# Homo sapiens UDP-GalNAc:beta-1,3-N-acetylgalactosaminyltransferase 2 (B3GALNT2)

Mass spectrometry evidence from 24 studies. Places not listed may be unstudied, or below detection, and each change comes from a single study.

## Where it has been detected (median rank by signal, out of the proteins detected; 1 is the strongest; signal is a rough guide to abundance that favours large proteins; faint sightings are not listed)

- D283 Med cells — #1300 of 9600 (1 study)
- iPSC-derived endothelial cells — #3800 of 6700 (1 study)
- Flp-In T-REx 293 cells — #4500 of 8300 (1 study)
- renal proximal tubular epithelial cells — #4300 of 6400 (1 study)
- HMy2.C1R cells — #4700 of 7700 (1 study)
- renal proximal tubular epithelial cells (Homo sapiens with BK polyomavirus) — #4400 of 6400 (1 study)
- induced pluripotent stem cells — #4900 of 8000 (1 study)
- HCT116 cells — #5400 of 9600 (2 studies, 3300 to 7500)
- T-REx-293 cells — #5400 of 8900 (1 study)
- PSN1 cells — #5500 of 8900 (1 study)
- LS180 cells — #6500 of 11000 (1 study)
- HEK293 cells — #6000 of 9300 (2 studies, 5300 to 6800)
- Huh7 cells — #6700 of 9800 (3 studies, 4900 to 6800)
- SK-MEL-28 cells — #7200 of 11000 (1 study)

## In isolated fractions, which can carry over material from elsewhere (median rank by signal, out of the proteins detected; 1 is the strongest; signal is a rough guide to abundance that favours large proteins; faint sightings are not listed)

- HEK293T cells, REEP5-positive ER membrane vesicles — #980 of 3700 (1 study)

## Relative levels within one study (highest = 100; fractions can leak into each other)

- HCC1937 cells 100, HCC1187 cells 98, BT-549 cells 73, HCC1954 cells 72, down to MCF7 cells 33
- SUM149PT cells 100, MDA-MB-157 cells 98, BT-20 cells 94, HCC38 cells 81, down to MCF7 cells 52
- HPB-ALL cells 100, COG-LL-319h cells 99, Kasumi-10 cells 96, MHH-CALL-3 cells 95, down to COG-LL-394h cells 34
- fractions of HEK293T cells: REEP5-positive ER membrane vesicles 100, microsomes 11, whole 4

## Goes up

- narciclasine (24 h) vs DMSO, in human HMC3 microglial cells: 2.1× (n=3)
- Torin2 (24 h) vs DMSO, in human HMC3 microglial cells: 1.9× (n=3)
- compound T (48 h) vs DMSO, in human LNCaP cells: 1.7× (n=3)
- MVA infection (12 h) vs mock-infected (12 h), in PMA-differentiated human THP-1 macrophages: 1.4× (n=2)

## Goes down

- gefitinib-resistant HCC827/GR vs parental HCC827, in human HCC827 lung adenocarcinoma cells: 1.8× (n=3)
- induced hepatocytes vs iPSCs, both control, in induced hepatocytes differentiated from human iPSCs in culture vs human induced pluripotent stem cells: quantified only in iPSC control (n=5)
- 2% DMSO vs N2B27 medium without DMSO, in human naive pluripotent stem cells differentiated in 2D culture toward trophectoderm: 1.6×

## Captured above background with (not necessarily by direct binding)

- GPER1-APEX2 with estradiol vs APEX2-NES control, in streptavidin pull-downs of biotinylated proteins from human HEK293T cells transiently expressing APEX2 fusion proteins: quantified only in GPER1-APEX2 + E2 (n=3)
- EMC1-myc (Bpa variants) pull-down vs empty vector control, in anti-myc pull-downs from human HEK293T cells: 3.1× (n=4)